**Dodecenoyl-CoA delta-isomerase (Dci) in Drosophila melanogaster [Q9W0M0]**

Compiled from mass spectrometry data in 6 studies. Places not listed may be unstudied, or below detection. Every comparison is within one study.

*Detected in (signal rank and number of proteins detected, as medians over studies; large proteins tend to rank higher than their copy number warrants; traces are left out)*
* prepupa; #990 of 6900 (1 study)
* larva; #910 of 5100 (2 studies, 660 to 1200)
* flight muscle; #840 of 2200 (1 study)
* testis; #2800 of 5700 (1 study)

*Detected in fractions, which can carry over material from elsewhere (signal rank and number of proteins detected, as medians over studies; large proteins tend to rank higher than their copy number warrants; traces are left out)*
* L2-4 cells, soluble nuclear extract; #770 of 3800 (1 study)
* S2 cells, lipid droplets; #860 of 4100 (1 study)